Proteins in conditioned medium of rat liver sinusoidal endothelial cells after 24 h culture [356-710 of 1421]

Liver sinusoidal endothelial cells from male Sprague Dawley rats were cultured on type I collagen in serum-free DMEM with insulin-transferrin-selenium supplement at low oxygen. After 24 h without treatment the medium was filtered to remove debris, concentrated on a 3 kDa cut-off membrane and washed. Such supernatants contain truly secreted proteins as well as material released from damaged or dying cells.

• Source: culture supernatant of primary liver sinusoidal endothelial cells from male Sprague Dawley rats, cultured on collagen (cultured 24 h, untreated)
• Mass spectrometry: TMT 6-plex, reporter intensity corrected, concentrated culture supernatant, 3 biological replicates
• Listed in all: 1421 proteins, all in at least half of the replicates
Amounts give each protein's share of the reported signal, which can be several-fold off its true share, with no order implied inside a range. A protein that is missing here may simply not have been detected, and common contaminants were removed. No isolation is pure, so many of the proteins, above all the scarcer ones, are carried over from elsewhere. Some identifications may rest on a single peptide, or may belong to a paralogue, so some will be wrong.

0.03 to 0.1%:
• Acaa1a/Acaa1b 3-ketoacyl-CoA thiolase A, peroxisomal
• Acat1 Acetyl-CoA acetyltransferase, mitochondrial
• Acly ATP-citrate synthase
• Aco1 Cytoplasmic aconitate hydratase
• Add1 Alpha-adducin
• Afmid Kynurenine formamidase
• Agxt2 Alanine--glyoxylate aminotransferase 2, mitochondrial
• Ahnak AHNAK nucleoprotein
• Aifm1 Apoptosis-inducing factor 1, mitochondrial
• Akr1c15 Aldo-keto reductase family 1 member C15
• Aldh9a1 4-trimethylaminobutyraldehyde dehydrogenase
• Anp32b Acidic leucine-rich nuclear phosphoprotein 32 family member B
• Ap2a1 Adaptor protein complex AP-2, alpha 1 subunit (Predicted)
• Aplp2 Amyloid beta precursor like protein 2
• App Amyloid-beta precursor protein
• Arf1/Arf3 ADP-ribosylation factor 1
• Arrb1 Beta-arrestin-1
• Atp5f1a ATP synthase F(1) complex subunit alpha, mitochondrial
• Atp5f1d ATP synthase F(1) complex subunit delta, mitochondrial
• Atp5if1 ATPase inhibitor, mitochondrial
• Blmh Bleomycin hydrolase
• Bphl Biphenyl hydrolase-like
• C1qbp Complement component 1 Q subcomponent-binding protein, mitochondrial
• C2 Complement C2
• C3 Complement C3
• Canx Calnexin
• Caprin1 Caprin-1
• Capza1 F-actin-capping protein subunit alpha-1
• Capza2 F-actin-capping protein subunit alpha-2
• Cavin1 Caveolae-associated protein 1
• Cbx1 Chromobox 1
• Cbx3 Chromobox 3
• Ccn1 CCN family member 1
• Cd2ap CD2-associated protein
• Cd99 CD99 molecule (Xg blood group)
• Cdv3 Protein CDV3 homolog
• Ces1d Carboxylesterase 1D
• Cfp Complement factor properdin
• Cndp2 Cytosolic non-specific dipeptidase
• Cnn3 Calponin-3
• Cnpy2 Canopy 2 homolog (Zebrafish)
• Col1a2 Collagen alpha-2(I) chain
• Colec11 Collectin sub-family member 11
• Comt Catechol O-methyltransferase
• Cox6b1 Cytochrome c oxidase subunit
• Crip1 Cysteine-rich protein 1
• Ctsa Carboxypeptidase
• Ctss Cathepsin S
• Ctsz Cathepsin Z
• Cxcl10 C-X-C motif chemokine 10
• Cxcl16 C-X-C motif chemokine 16
• Cxcl3 C-X-C motif chemokine 3
• Dab2 Disabled homolog 2
• Dbnl Drebrin-like protein
• Dctn2 Dynactin subunit 2
• Dnah1 Dynein axonemal heavy chain 1
• Dynll1 Dynein light chain 1, cytoplasmic
• Eef1d Elongation factor 1-delta
• Erh Enhancer of rudimentary homolog
• Erp44
• Fah Fumarylacetoacetase
• Fam49b Fam49b protein
• Fbp1 Fructose-1,6-bisphosphatase 1
• Fcn1 Ficolin-1
• Fgf23 Fibroblast growth factor 23
• Flt4 Vascular endothelial growth factor receptor 3
• Gcsh Glycine cleavage system H protein, mitochondrial
• Glyatl1 Glycine-N-acyltransferase-like 1
• Gmfg Glia maturation factor gamma
• Gpd1 Glycerol-3-phosphate dehydrogenase [NAD(+)], cytoplasmic
• Gpx1 Glutathione peroxidase 1
• Grpel1 GrpE protein homolog 1, mitochondrial
• Gsta6 Glutathione S-transferase A6
• Gstt2 Glutathione S-transferase theta-2
• Hao2 2-Hydroxyacid oxidase 2
• Hdhd3 Haloacid dehalogenase-like hydrolase domain-containing 3
• Hint1 Adenosine 5'-monophosphoramidase HINT1
• Hip1 Huntingtin interacting protein 1, isoform CRA_a
• Hmga1 High mobility group protein HMG-I/HMG-Y
• Hmgb2 High mobility group protein B2
• Hmgn2 Non-histone chromosomal protein HMG-17
• Hmox1 Heme oxygenase 1
• Hnrnpa3 Heterogeneous nuclear ribonucleoprotein A3
• Hnrnpd Heterogeneous nuclear ribonucleoprotein D0
• Hnrnpu Heterogeneous nuclear ribonucleoprotein U
• Hpgds Hematopoietic prostaglandin D synthase
• Hsd17b4 Peroxisomal multifunctional enzyme type 2
• Inhba Inhibin beta A chain
• Inhbb Inhibin beta B chain
• Ktn1 Kinectin 1
• Lamp2 Lysosome-associated membrane glycoprotein 2
• Lcn2 Neutrophil gelatinase-associated lipocalin
• Lif Leukemia inhibitory factor
• Lman2 Lectin, mannose-binding 2
• Lmnb2 Lamin B2
• LOC100912618 Ubiquitin-conjugating enzyme E2 variant 1-like
• LOC681410 Heterogeneous nuclear ribonucleoprotein A0
• Lyz1/Lyz2 Lysozyme C-1
• Macroh2a1 Core histone macro-H2A.1
• Mapre1 Microtubule-associated protein RP/EB family member 1
• Nherf2 Na(+)/H(+) exchange regulatory cofactor NHE-RF2
• Nid2 Nidogen-2
• Npepps Aminopeptidase
• Nsfl1c NSFL1 cofactor p47
• Nucks1 Nuclear ubiquitous casein and cyclin-dependent kinase substrate 1
• Nudc Nuclear migration protein nudC
• Ostf1 Osteoclast-stimulating factor 1
• P56571 ES1 protein homolog, mitochondrial
• Pcbd1 Pterin-4-alpha-carbinolamine dehydratase
• Pcbp2 Pcbp2 protein
• Pepd Xaa-Pro dipeptidase
• Pgp Glycerol-3-phosphate phosphatase
• Ppif Peptidyl-prolyl cis-trans isomerase F, mitochondrial
• Prkar1a cAMP-dependent protein kinase type I-alpha regulatory subunit
• Pros1 Vitamin K-dependent protein S
• Psmb1 Proteasome subunit beta type-1
• Psmb10 Proteasome subunit beta type-10
• Psmb2 Proteasome subunit beta type-2
• Psmb3 Proteasome subunit beta type-3
• Psmb4 Proteasome subunit beta type-4
• Psmb8 Proteasome subunit beta type-8
• Ptges3 Prostaglandin E synthase 3
• Ptpa Serine/threonine-protein phosphatase 2A activator
• Pycard PYD and CARD domain-containing
• Ran/Rasl2-9 GTP-binding nuclear protein Ran
• Ranbp1 RAN-binding protein 1
• Rbmx RNA-binding motif protein, X chromosome
• Rims2 Regulating synaptic membrane exocytosis protein 2
• Rpl5 Large ribosomal subunit protein uL18
• RT1-Aw2 Class I histocompatibility antigen, Non-RT1.A alpha-1 chain
• Safb Scaffold attachment factor B1
• Scp2 Sterol carrier protein 2
• Sdc4 Syndecan-4
• Skp1 S-phase kinase-associated protein 1
• Sod3 Extracellular superoxide dismutase [Cu-Zn]
• St13 Hsc70-interacting protein
• Stmn1 Stathmin
• Stx12 Syntaxin-12
• Stx7 Syntaxin-7
• Timp1 Metalloproteinase inhibitor 1
• Tjp1 Tight junction protein ZO-1
• Tmem2 Transmembrane protein 2
• Tmod3 RCG25684, isoform CRA_a
• Tpd52 Tumor protein D52
• Tpm1 Alpha-tropomyosin 3
• Tsn Translin
• Twf1 Twinfilin-1
• Txndc5 Thioredoxin domain-containing protein 5
• Txnrd1 Thioredoxin reductase 1, cytoplasmic
• Uggt1 UDP-glucose:glycoprotein glucosyltransferase 1
• Ugp2 UDP-glucose pyrophosphorylase 2
• Upp1 Uridine phosphorylase
• Vapa Vesicle-associated membrane protein-associated protein A
• Vps29 Vacuolar protein sorting-associated protein 29
• Zyx Zyxin

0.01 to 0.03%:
• Abhd14b Putative protein-lysine deacylase ABHD14B
• Abracl ABRA C-terminal-like
• Acot2/Acot1 Acyl-coenzyme A thioesterase 2, mitochondrial
• Acp6 Acid phosphatase 6, lysophosphatidic
• Acsm1 Acyl-CoA synthetase medium-chain family member 1
• Add3 Gamma-adducin
• Ahcy Adenosylhomocysteinase
• Alad Delta-aminolevulinic acid dehydratase
• Anxa3 Annexin A3
• Anxa5 Annexin A5
• Ap1m1 AP-1 complex subunit mu-1
• Apex1 DNA repair nuclease/redox regulator APEX1
• Arcn1 Coatomer subunit delta
• Arhgap1 Rho GTPase-activating protein 1
• Asah1 Acid ceramidase
• Ass1 Argininosuccinate synthase
• Atp6v1a ATPase H+-transporting V1 subunit A
• Banf1 Barrier-to-autointegration factor
• Bcap31 B-cell receptor-associated protein 31
• Bgn Biglycan
• C1qa Complement C1q subcomponent subunit A
• C1qb Complement C1q subcomponent subunit B
• C1s Complement C1s subcomponent
• Calu Calumenin
• Cand1 Cullin-associated NEDD8-dissociated protein 1
• Capn2 Calpain-2 catalytic subunit
• Cd14 Monocyte differentiation antigen CD14
• Cd93 Complement component C1q receptor
• Cdc42 Cell division control protein 42 homolog
• Cfd Complement factor D
• Cfl2 Cofilin 2
• Ckap5 Cytoskeleton-associated protein 5
• Clec4m C-type lectin domain family 4 member M
• Clu Clusterin
• Cmpk1 UMP-CMP kinase
• Cnpy4 Canopy 4 homolog (Zebrafish)
• Col24a1 Collagen type XXIV alpha 1 chain
• Col4a1 Collagen type IV alpha 1 chain
• Coro1b Coronin-1B
• Cox5b Cytochrome c oxidase subunit 5B, mitochondrial
• Csf1 Macrophage colony-stimulating factor 1
• Csf3 Colony-stimulating factor 3
• Ctnnb1 Catenin beta-1
• Ctsh Pro-cathepsin H
• Dag1 Dystroglycan 1
• Dcps m7GpppX diphosphatase
• Ddah1 N(G),N(G)-dimethylarginine dimethylaminohydrolase 1
• Ddt D-dopachrome decarboxylase
• Dnajc8 DnaJ homolog subfamily C member 8
• Dpp7 Dipeptidyl peptidase 2
• Dpys Dihydropyrimidinase
• Dync1i2 Cytoplasmic dynein 1 intermediate chain 2
• Dynlrb1 Dynein light chain roadblock-type 1
• Eea1 Early endosome antigen 1
• Eif2s2 Eukaryotic translation initiation factor 2 subunit beta
• Eif3a Eukaryotic translation initiation factor 3 subunit A
• Eif4a1 Eukaryotic translation initiation factor 4A1
• Emcn Endomucin
• Eml2 Echinoderm microtubule-associated protein-like 2
• Esam Endothelial cell-selective adhesion molecule
• Esyt1 Extended synaptotagmin-1
• Fabp3 Fatty acid-binding protein, heart
• Fahd1 Oxaloacetate tautomerase FAHD1, mitochondrial
• Fam107b Protein FAM107B
• Fkbp3 Peptidylprolyl isomerase
• G3bp1 G3BP stress granule assembly factor 1
• Glb1 Beta-galactosidase
• Glo1 Lactoylglutathione lyase
• Glul Glutamine synthetase
• Gnb4 Guanine nucleotide-binding protein subunit beta-4
• Gnmt Glycine N-methyltransferase
• Grb2 Growth factor receptor-bound protein 2
• Gsr Glutathione reductase
• Gstm2 Glutathione S-transferase Mu 2
• H1-0 Histone H1.0
• H1-1 Histone H1.1
• Hagh Hydroxyacylglutathione hydrolase, mitochondrial
• Hars Dead end homolog 1 (Zebrafish)
• Hebp1 Hebp1 protein
• Hint2 Histidine triad nucleotide binding protein 2 (Predicted), isoform CRA_a
• Hist1h1c Histone cluster 1 H1 family member c
• Hmgn5 High mobility group nucleosome-binding domain-containing protein 5
• Hnrnpa1 Heterogeneous nuclear ribonucleoprotein A1
• Hnrnpf Heterogeneous nuclear ribonucleoprotein F
• Hnrnpul2 Heterogeneous nuclear ribonucleoprotein U-like 2
• Hspa9 Stress-70 protein, mitochondrial
• Ifi30 Gamma-interferon-inducible lysosomal thiol reductase
• Ifi47 Interferon gamma-inducible protein 47
• Ins2 Insulin-2
• Iqgap1 IQ motif containing GTPase activating protein 1 (Predicted), isoform CRA_b
• Itgb1 Integrin beta-1
• Katnal2 Katanin p60 ATPase-containing subunit A-like 2
• Khk Ketohexokinase
• Lamp1 Lysosome-associated membrane glycoprotein 1
• Lgals1 Galectin-1
• LOC498555 Similar to 60S acidic ribosomal protein P2
• Lrrc59 Leucine-rich repeat-containing protein 59
• Lzic Protein LZIC
• Marco Macrophage receptor with collagenous structure
• Mat1a S-adenosylmethionine synthase isoform type-1
• Mcfd2 Multiple coagulation factor deficiency protein 2 homolog
• Me1 NADP-dependent malic enzyme
• Mesd LRP chaperone MESD
• Mtx2 Metaxin 2
• Mydgf Myeloid-derived growth factor
• Naca Naca protein
• Ndufv3 NADH dehydrogenase [ubiquinone] flavoprotein 3, mitochondrial
• Nipsnap3b Nipsnap homolog 3A (C. elegans)
• Nme1 Nucleoside diphosphate kinase A
• Numa1 Nuclear mitotic apparatus protein 1
• Nup93 Nuclear pore complex protein Nup93
• Oat Ornithine aminotransferase, mitochondrial
• Olr1 Oxidized low-density lipoprotein receptor 1
• Otub1 Ubiquitin thioesterase OTUB1
• P01835 Ig kappa chain C region, B allele
• Pabpc1 Polyadenylate-binding protein 1
• Pafah1b1 Platelet-activating factor acetylhydrolase IB subunit alpha
• Parva Alpha-parvin
• Pdap1 28 kDa heat- and acid-stable phosphoprotein
• Pdcd5 Programmed cell death 5
• Pdcd6ip Programmed cell death 6-interacting protein
• Pde2a cGMP-dependent 3',5'-cyclic phosphodiesterase
• Pdxk Pyridoxal kinase
• Pea15 Astrocytic phosphoprotein PEA-15
• Pfdn2 Prefoldin subunit 2
• Pgls 6-phosphogluconolactonase
• Pgm5 Phosphoglucomutase-like protein 5
• Plod1 Procollagen-lysine,2-oxoglutarate 5-dioxygenase 1
• Podxl Podocalyxin
• Ppid Peptidyl-prolyl cis-trans isomerase D
• Ppp1ca Serine/threonine-protein phosphatase PP1-alpha catalytic subunit
• Ppp1r12a Protein phosphatase 1 regulatory subunit 12A
• Ppp2r1a Protein phosphatase 2 (Formerly 2A), regulatory subunit A (PR 65), alpha isoform, isoform CRA_a
• Ppp3ca Protein phosphatase 3 catalytic subunit alpha
• Prdx3 Thioredoxin-dependent peroxide reductase, mitochondrial
• Psip1 PC4 and SFRS1-interacting protein
• Psma2 Proteasome subunit alpha type-2
• Psmb7 Proteasome subunit beta type-7
• Psmb9 Proteasome subunit beta type-9
• Ptprm Protein tyrosine phosphatase, receptor type, M
• Pura Transcriptional activator protein Pur-alpha
• Pxdn Peroxidasin
• Pygb Glycogen phosphorylase, brain form
• Q5U2Q3 Ester hydrolase C11orf54 homolog
• Rab6a RCG39700, isoform CRA_d
• Rab7a Ras-related protein Rab-7a
• Rad21 RAD21 cohesin complex component
• Rbbp4 RB-binding protein 4, chromatin-remodeling factor
• Rbm8a RNA-binding protein 8A
• Rhoa Transforming protein RhoA
• Rnh1 Ribonuclease inhibitor
• Rpl13 Large ribosomal subunit protein eL13
• Rpl4 Large ribosomal subunit protein uL4
• Rpn1 Dolichyl-diphosphooligosaccharide--protein glycosyltransferase subunit 1
• Rps21 Small ribosomal subunit protein eS21
• Rps28 Small ribosomal subunit protein eS28
• Rps3 Small ribosomal subunit protein uS3
• Rps3a Small ribosomal subunit protein eS1
• Rpsa Small ribosomal subunit protein uS2
• Rsu1 Ras suppressor protein 1
• RT1-CE16 RT1 class I, locus CE16
• Scpep1 Retinoid-inducible serine carboxypeptidase
• Sdf4 45 kDa calcium-binding protein
• Selenbp1 Methanethiol oxidase
• Selenof Selenoprotein F
• Septin4 Septin-4
• Serpinb6b Serine (or cysteine) peptidase inhibitor, clade B, member 6b
• Set Protein SET
• Sfpq Splicing factor proline and glutamine rich
• Siglec1 Sialic acid-binding Ig-like lectin 1
• Sirpa Tyrosine-protein phosphatase non-receptor type substrate 1
• Slk STE20-like serine/threonine-protein kinase
• Slpi RCG32428, isoform CRA_a
• Smap2 Small ArfGAP2
• Snx12 Sorting nexin 12
• Snx6 Sorting nexin
• Sord Sorbitol dehydrogenase
• Spag9 Sperm-associated antigen 9
• Spp1 Osteopontin
• Sri LOC683667 protein
• Stc1 Stanniocalcin-1
• Sub1 Activated RNA polymerase II transcriptional coactivator p15
• Suclg2 Succinate--CoA ligase
• Tecr Very-long-chain enoyl-CoA reductase
• Tfpi Tissue factor pathway inhibitor
• Tpd52l2 Tumor protein D54
• Trap1 Heat shock protein 75 kDa, mitochondrial
• Twf2 Protein tyrosine kinase 9-like (A6-related protein) (Predicted), isoform CRA_b
• Txndc12 Thioredoxin domain-containing protein 12
• Txndc17 Thioredoxin domain-containing 17
• Txnl1 Thioredoxin-like protein 1
• Ube2d3/Ube2d2 Ubiquitin-conjugating enzyme E2 D3
• Ube2i SUMO-conjugating enzyme UBC9
• Ufm1 Ubiquitin-fold modifier 1
• Uso1 General vesicular transport factor p115
• Vps26a Vacuolar protein sorting-associated protein 26A
• Vps35 Vacuolar protein sorting-associated protein 35
• Vwa5a von Willebrand factor A domain-containing protein 5A
• Xpnpep1 Xaa-Pro aminopeptidase 1
• Ybx1 Y-box-binding protein 1